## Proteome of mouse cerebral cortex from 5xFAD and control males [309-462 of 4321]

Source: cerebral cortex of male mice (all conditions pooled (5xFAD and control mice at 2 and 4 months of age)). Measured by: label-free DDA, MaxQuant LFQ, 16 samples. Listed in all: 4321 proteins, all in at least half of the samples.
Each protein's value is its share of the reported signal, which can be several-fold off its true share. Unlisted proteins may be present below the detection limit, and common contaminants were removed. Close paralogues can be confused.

{"rank": 309, "gene": "Hnrnpu", "protein": "Heterogeneous nuclear ribonucleoprotein U", "amount (ppm)": 640}
{"rank": 310, "gene": "Tceal5", "protein": "Transcription elongation factor A protein-like 5", "amount (ppm)": 630}
{"rank": 311, "gene": "Cct2", "protein": "T-complex protein 1 subunit beta", "amount (ppm)": 630}
{"rank": 312, "gene": "Rhoa", "protein": "Transforming protein RhoA", "amount (ppm)": 630}
{"rank": 313, "gene": "Map2k1", "protein": "Dual specificity mitogen-activated protein kinase kinase 1", "amount (ppm)": 630}
{"rank": 314, "gene": "Hspa4l", "protein": "Heat shock 70 kDa protein 4L", "amount (ppm)": 620}
{"rank": 315, "gene": "Hpca", "protein": "Neuron-specific calcium-binding protein hippocalcin", "amount (ppm)": 620}
{"rank": 316, "gene": "Aldh5a1", "protein": "Succinate-semialdehyde dehydrogenase, mitochondrial", "amount (ppm)": 620}
{"rank": 317, "gene": "Ak1", "protein": "Adenylate kinase isoenzyme 1", "amount (ppm)": 620}
{"rank": 318, "gene": "Vapa", "protein": "Vesicle-associated membrane protein-associated protein A", "amount (ppm)": 610}
{"rank": 319, "gene": "Actc1/Acta1", "protein": "Actin, alpha cardiac muscle 1", "amount (ppm)": 610}
{"rank": 320, "gene": "Eif4a2", "protein": "Eukaryotic initiation factor 4A-II", "amount (ppm)": 600}
{"rank": 321, "gene": "Nefh", "protein": "Neurofilament heavy polypeptide", "amount (ppm)": 600}
{"rank": 322, "gene": "Nrcam", "protein": "Neuronal cell adhesion molecule", "amount (ppm)": 600}
{"rank": 323, "gene": "Hsp90b1", "protein": "Endoplasmin", "amount (ppm)": 600}
{"rank": 324, "gene": "Dctn1", "protein": "Dynactin subunit 1", "amount (ppm)": 600}
{"rank": 325, "gene": "Ran", "protein": "GTP-binding nuclear protein Ran", "amount (ppm)": 590}
{"rank": 326, "gene": "Ndufv1", "protein": "NADH dehydrogenase [ubiquinone] flavoprotein 1, mitochondrial", "amount (ppm)": 590}
{"rank": 327, "gene": "Dlst", "protein": "Dihydrolipoyllysine-residue succinyltransferase component of 2-oxoglutarate dehydrogenase complex, mitochondrial", "amount (ppm)": 590}
{"rank": 328, "gene": "Idh3g", "protein": "Isocitrate dehydrogenase [NAD] subunit gamma 1, mitochondrial", "amount (ppm)": 590}
{"rank": 329, "gene": "Canx", "protein": "Calnexin", "amount (ppm)": 590}
{"rank": 330, "gene": "Septin8", "protein": "Septin-8", "amount (ppm)": 590}
{"rank": 331, "gene": "Ddah1", "protein": "N(G),N(G)-dimethylarginine dimethylaminohydrolase 1", "amount (ppm)": 580}
{"rank": 332, "gene": "Pcx", "protein": "Pyruvate carboxylase", "amount (ppm)": 580}
{"rank": 333, "gene": "Dpysl4", "protein": "Dihydropyrimidinase-related protein 4", "amount (ppm)": 580}
{"rank": 334, "gene": "Eef1g", "protein": "Elongation factor 1-gamma", "amount (ppm)": 580}
{"rank": 335, "gene": "Cyrib", "protein": "CYFIP-related Rac1 interactor B", "amount (ppm)": 580}
{"rank": 336, "gene": "Tagln3", "protein": "Transgelin-3", "amount (ppm)": 570}
{"rank": 337, "gene": "Cltb", "protein": "Clathrin light chain B", "amount (ppm)": 570}
{"rank": 338, "gene": "Dclk1", "protein": "Serine/threonine-protein kinase DCLK1", "amount (ppm)": 570}
{"rank": 339, "gene": "Wdr7", "protein": "WD repeat-containing protein 7", "amount (ppm)": 560}
{"rank": 340, "gene": "Dynll2", "protein": "Dynein light chain 2, cytoplasmic", "amount (ppm)": 560}
{"rank": 341, "gene": "Arhgdia", "protein": "Rho GDP-dissociation inhibitor 1", "amount (ppm)": 560}
{"rank": 342, "gene": "Cct3", "protein": "T-complex protein 1 subunit gamma", "amount (ppm)": 560}
{"rank": 343, "gene": "Pfkl", "protein": "ATP-dependent 6-phosphofructokinase, liver type", "amount (ppm)": 560}
{"rank": 344, "gene": "Napg", "protein": "Gamma-soluble NSF attachment protein", "amount (ppm)": 560}
{"rank": 345, "gene": "Csrp1", "protein": "Cysteine and glycine-rich protein 1", "amount (ppm)": 560}
{"rank": 346, "gene": "Ptprz1", "protein": "Receptor-type tyrosine-protein phosphatase zeta", "amount (ppm)": 560}
{"rank": 347, "gene": "Rph3a", "protein": "Rabphilin-3A", "amount (ppm)": 550}
{"rank": 348, "gene": "Suclg1", "protein": "Succinate--CoA ligase [ADP/GDP-forming] subunit alpha, mitochondrial", "amount (ppm)": 550}
{"rank": 349, "gene": "Hnrnpa1", "protein": "Heterogeneous nuclear ribonucleoprotein A1", "amount (ppm)": 540}
{"rank": 350, "gene": "Slc8a2", "protein": "Sodium/calcium exchanger 2", "amount (ppm)": 540}
{"rank": 351, "gene": "Prkacb", "protein": "cAMP-dependent protein kinase catalytic subunit beta", "amount (ppm)": 540}
{"rank": 352, "gene": "Ndufa9", "protein": "NADH dehydrogenase [ubiquinone] 1 alpha subcomplex subunit 9, mitochondrial", "amount (ppm)": 540}
{"rank": 353, "gene": "Ctnnb1", "protein": "Catenin beta-1", "amount (ppm)": 540}
{"rank": 354, "gene": "Palm", "protein": "Paralemmin-1", "amount (ppm)": 540}
{"rank": 355, "gene": "Atp5pf", "protein": "ATP synthase peripheral stalk subunit F6, mitochondrial", "amount (ppm)": 540}
{"rank": 356, "gene": "Atp6v0c", "protein": "V-type proton ATPase 16 kDa proteolipid subunit c", "amount (ppm)": 540}
{"rank": 357, "gene": "Homer1", "protein": "Homer protein homolog 1", "amount (ppm)": 530}
{"rank": 358, "gene": "Capzb", "protein": "F-actin-capping protein subunit beta", "amount (ppm)": 530}
{"rank": 359, "gene": "Ctnna2", "protein": "Catenin alpha-2", "amount (ppm)": 530}
{"rank": 360, "gene": "Fabp3", "protein": "Fatty acid-binding protein, heart", "amount (ppm)": 530}
{"rank": 361, "gene": "Atp2b3", "protein": "Calcium-transporting ATPase", "amount (ppm)": 530}
{"rank": 362, "gene": "Dlg1", "protein": "Discs large MAGUK scaffold protein 1", "amount (ppm)": 520}
{"rank": 363, "gene": "Icam5", "protein": "Intercellular adhesion molecule 5", "amount (ppm)": 520}
{"rank": 364, "gene": "Cisd1", "protein": "CDGSH iron-sulfur domain-containing protein 1", "amount (ppm)": 520}
{"rank": 365, "gene": "Atp6v1g2", "protein": "V-type proton ATPase subunit G 2", "amount (ppm)": 520}
{"rank": 366, "gene": "Septin9", "protein": "Septin-9", "amount (ppm)": 520}
{"rank": 367, "gene": "Negr1", "protein": "Neuronal growth regulator 1", "amount (ppm)": 520}
{"rank": 368, "gene": "Fabp5", "protein": "Fatty acid-binding protein 5", "amount (ppm)": 520}
{"rank": 369, "gene": "Phb1", "protein": "Prohibitin 1", "amount (ppm)": 520}
{"rank": 370, "gene": "Gpm6b", "protein": "Neuronal membrane glycoprotein M6-b", "amount (ppm)": 520}
{"rank": 371, "gene": "Cdc42", "protein": "Cell division control protein 42 homolog", "amount (ppm)": 520}
{"rank": 372, "gene": "Rab14", "protein": "Ras-related protein Rab-14", "amount (ppm)": 520}
{"rank": 373, "gene": "Pfn2", "protein": "Profilin-2", "amount (ppm)": 520}
{"rank": 374, "gene": "Slc4a4", "protein": "Anion exchange protein", "amount (ppm)": 510}
{"rank": 375, "gene": "Macf1", "protein": "Microtubule-actin cross-linking factor 1, isoforms 1/2/3/4", "amount (ppm)": 510}
{"rank": 376, "gene": "Phyhipl", "protein": "Phytanoyl-CoA hydroxylase-interacting protein-like", "amount (ppm)": 510}
{"rank": 377, "gene": "Uqcrb", "protein": "Cytochrome b-c1 complex subunit 7", "amount (ppm)": 510}
{"rank": 378, "gene": "Cracdl", "protein": "Capping protein inhibiting regulator of actin like", "amount (ppm)": 510}
{"rank": 379, "gene": "Obscn", "protein": "Obscurin", "amount (ppm)": 510}
{"rank": 380, "gene": "Rab11b", "protein": "Ras-related protein Rab-11B", "amount (ppm)": 500}
{"rank": 381, "gene": "Usp5", "protein": "Ubiquitin carboxyl-terminal hydrolase 5", "amount (ppm)": 500}
{"rank": 382, "gene": "Ap2s1", "protein": "AP-2 complex subunit sigma", "amount (ppm)": 500}
{"rank": 383, "gene": "Pafah1b1", "protein": "Platelet-activating factor acetylhydrolase IB subunit beta", "amount (ppm)": 500}
{"rank": 384, "gene": "Ndufs2", "protein": "NADH dehydrogenase [ubiquinone] iron-sulfur protein 2, mitochondrial", "amount (ppm)": 490}
{"rank": 385, "gene": "Tomm70", "protein": "Mitochondrial import receptor subunit TOM70", "amount (ppm)": 490}
{"rank": 386, "gene": "Lmna", "protein": "Prelamin-A/C", "amount (ppm)": 490}
{"rank": 387, "gene": "Cttn", "protein": "Src substrate cortactin", "amount (ppm)": 490}
{"rank": 388, "gene": "Actr3", "protein": "Actin-related protein 3", "amount (ppm)": 490}
{"rank": 389, "gene": "Tcp1", "protein": "T-complex protein 1 subunit alpha", "amount (ppm)": 490}
{"rank": 390, "gene": "Cap2", "protein": "Adenylyl cyclase-associated protein 2", "amount (ppm)": 490}
{"rank": 391, "gene": "Cct5", "protein": "T-complex protein 1 subunit epsilon", "amount (ppm)": 490}
{"rank": 392, "gene": "Prkar2b", "protein": "cAMP-dependent protein kinase type II-beta regulatory subunit", "amount (ppm)": 490}
{"rank": 393, "gene": "Cox6b1", "protein": "Cytochrome c oxidase subunit 6B1", "amount (ppm)": 480}
{"rank": 394, "gene": "Rab10", "protein": "Ras-related protein Rab-10", "amount (ppm)": 480}
{"rank": 395, "gene": "Aak1", "protein": "AP2-associated protein kinase 1", "amount (ppm)": 480}
{"rank": 396, "gene": "Igsf8", "protein": "Immunoglobulin superfamily member 8", "amount (ppm)": 480}
{"rank": 397, "gene": "Pdxk", "protein": "Pyridoxal kinase", "amount (ppm)": 480}
{"rank": 398, "gene": "Rock2", "protein": "Rho-associated protein kinase 2", "amount (ppm)": 480}
{"rank": 399, "gene": "Phyhip", "protein": "Phytanoyl-CoA hydroxylase-interacting protein", "amount (ppm)": 470}
{"rank": 400, "gene": "Hnrnph1", "protein": "Heterogeneous nuclear ribonucleoprotein H", "amount (ppm)": 470}
{"rank": 401, "gene": "Psap", "protein": "Prosaposin", "amount (ppm)": 470}
{"rank": 402, "gene": "Aldh2", "protein": "Aldehyde dehydrogenase, mitochondrial", "amount (ppm)": 470}
{"rank": 403, "gene": "Dpp6", "protein": "A-type potassium channel modulatory protein DPP6", "amount (ppm)": 470}
{"rank": 404, "gene": "Bcan", "protein": "Brevican core protein", "amount (ppm)": 470}
{"rank": 405, "gene": "Dnajc6", "protein": "Auxilin", "amount (ppm)": 470}
{"rank": 406, "gene": "Epb41l2", "protein": "Band 4.1-like protein 2", "amount (ppm)": 470}
{"rank": 407, "gene": "Dstn", "protein": "Destrin", "amount (ppm)": 460}
{"rank": 408, "gene": "Phgdh", "protein": "D-3-phosphoglycerate dehydrogenase", "amount (ppm)": 460}
{"rank": 409, "gene": "Ncan", "protein": "Neurocan core protein", "amount (ppm)": 460}
{"rank": 410, "gene": "Sv2b", "protein": "Synaptic vesicle glycoprotein 2B", "amount (ppm)": 460}
{"rank": 411, "gene": "Nrgn", "protein": "Neurogranin", "amount (ppm)": 460}
{"rank": 412, "gene": "Septin6", "protein": "Septin-6", "amount (ppm)": 460}
{"rank": 413, "gene": "Rab2a", "protein": "Ras-related protein Rab-2A", "amount (ppm)": 460}
{"rank": 414, "gene": "Akap5", "protein": "A-kinase anchor protein 5", "amount (ppm)": 460}
{"rank": 415, "gene": "Hmgb1", "protein": "High mobility group protein B1", "amount (ppm)": 460}
{"rank": 416, "gene": "Mpp2", "protein": "MAGUK p55 subfamily member 2", "amount (ppm)": 460}
{"rank": 417, "gene": "Sfpq", "protein": "Splicing factor, proline- and glutamine-rich", "amount (ppm)": 450}
{"rank": 418, "gene": "Kif5c", "protein": "Kinesin heavy chain isoform 5C", "amount (ppm)": 450}
{"rank": 419, "gene": "Ndufa10", "protein": "NADH dehydrogenase [ubiquinone] 1 alpha subcomplex subunit 10, mitochondrial", "amount (ppm)": 450}
{"rank": 420, "gene": "Ncl", "protein": "Nucleolin", "amount (ppm)": 450}
{"rank": 421, "gene": "Park7", "protein": "Parkinson disease protein 7 homolog", "amount (ppm)": 450}
{"rank": 422, "gene": "Fth1", "protein": "Ferritin heavy chain", "amount (ppm)": 450}
{"rank": 423, "gene": "Lin7a", "protein": "Protein lin-7 homolog A", "amount (ppm)": 450}
{"rank": 424, "gene": "Myo18a", "protein": "Unconventional myosin-XVIIIa", "amount (ppm)": 450}
{"rank": 425, "gene": "Cbr1", "protein": "Carbonyl reductase [NADPH] 1", "amount (ppm)": 450}
{"rank": 426, "gene": "Actr2", "protein": "Actin-related protein 2", "amount (ppm)": 440}
{"rank": 427, "gene": "Arpc4", "protein": "Actin-related protein 2/3 complex subunit 4", "amount (ppm)": 440}
{"rank": 428, "gene": "Acly", "protein": "ATP-citrate synthase", "amount (ppm)": 440}
{"rank": 429, "gene": "Cct6a", "protein": "T-complex protein 1 subunit zeta", "amount (ppm)": 440}
{"rank": 430, "gene": "Dctn2", "protein": "Dynactin subunit 2", "amount (ppm)": 440}
{"rank": 431, "gene": "Baiap2", "protein": "BAR/IMD domain-containing adapter protein 2", "amount (ppm)": 440}
{"rank": 432, "gene": "Pgm2l1", "protein": "Glucose 1,6-bisphosphate synthase", "amount (ppm)": 440}
{"rank": 433, "gene": "Ndufs3", "protein": "NADH dehydrogenase [ubiquinone] iron-sulfur protein 3, mitochondrial", "amount (ppm)": 440}
{"rank": 434, "gene": "Apoe", "protein": "Apolipoprotein E", "amount (ppm)": 440}
{"rank": 435, "gene": "Kpnb1", "protein": "Importin subunit beta-1", "amount (ppm)": 430}
{"rank": 436, "gene": "Mog", "protein": "Myelin-oligodendrocyte glycoprotein", "amount (ppm)": 430}
{"rank": 437, "gene": "Psma1", "protein": "Proteasome subunit alpha type-1", "amount (ppm)": 430}
{"rank": 438, "gene": "Dpp10", "protein": "Inactive dipeptidyl peptidase 10", "amount (ppm)": 430}
{"rank": 439, "gene": "Aldh1l1", "protein": "Cytosolic 10-formyltetrahydrofolate dehydrogenase", "amount (ppm)": 430}
{"rank": 440, "gene": "Hnrnpm", "protein": "Heterogeneous nuclear ribonucleoprotein M", "amount (ppm)": 420}
{"rank": 441, "gene": "Cyc1", "protein": "Cytochrome c1, heme protein, mitochondrial", "amount (ppm)": 420}
{"rank": 442, "gene": "Lmnb1", "protein": "Lamin-B1", "amount (ppm)": 420}
{"rank": 443, "gene": "Ppp2ca", "protein": "Serine/threonine-protein phosphatase 2A catalytic subunit alpha isoform", "amount (ppm)": 420}
{"rank": 444, "gene": "Scrn1", "protein": "Secernin-1", "amount (ppm)": 420}
{"rank": 445, "gene": "Myh9", "protein": "Myosin-9", "amount (ppm)": 410}
{"rank": 446, "gene": "Pak1", "protein": "Serine/threonine-protein kinase PAK 1", "amount (ppm)": 410}
{"rank": 447, "gene": "Rps3", "protein": "Small ribosomal subunit protein uS3", "amount (ppm)": 410}
{"rank": 448, "gene": "Gm20425", "protein": "", "amount (ppm)": 410}
{"rank": 449, "gene": "Fkbp1a", "protein": "Peptidyl-prolyl cis-trans isomerase FKBP1A", "amount (ppm)": 410}
{"rank": 450, "gene": "Ctbp1", "protein": "C-terminal-binding protein 1", "amount (ppm)": 410}
{"rank": 451, "gene": "Txn", "protein": "Thioredoxin", "amount (ppm)": 410}
{"rank": 452, "gene": "Ezr", "protein": "Ezrin", "amount (ppm)": 410}
{"rank": 453, "gene": "Sh3glb2", "protein": "Endophilin-B2", "amount (ppm)": 410}
{"rank": 454, "gene": "Rps3a", "protein": "Small ribosomal subunit protein eS1", "amount (ppm)": 400}
{"rank": 455, "gene": "Nherf1", "protein": "Na(+)/H(+) exchange regulatory cofactor NHE-RF1", "amount (ppm)": 400}
{"rank": 456, "gene": "Pip5k1c", "protein": "Phosphatidylinositol 4-phosphate 5-kinase type-1 gamma", "amount (ppm)": 400}
{"rank": 457, "gene": "Ntm", "protein": "Neurotrimin", "amount (ppm)": 400}
{"rank": 458, "gene": "Prrt2", "protein": "Proline-rich transmembrane protein 2", "amount (ppm)": 400}
{"rank": 459, "gene": "Ogdhl", "protein": "2-oxoglutarate dehydrogenase-like, mitochondrial", "amount (ppm)": 390}
{"rank": 460, "gene": "Mapre3", "protein": "Microtubule-associated protein RP/EB family member 3", "amount (ppm)": 390}
{"rank": 461, "gene": "Pfn1", "protein": "Profilin-1", "amount (ppm)": 390}
{"rank": 462, "gene": "Atp6v1d", "protein": "V-type proton ATPase subunit D", "amount (ppm)": 390}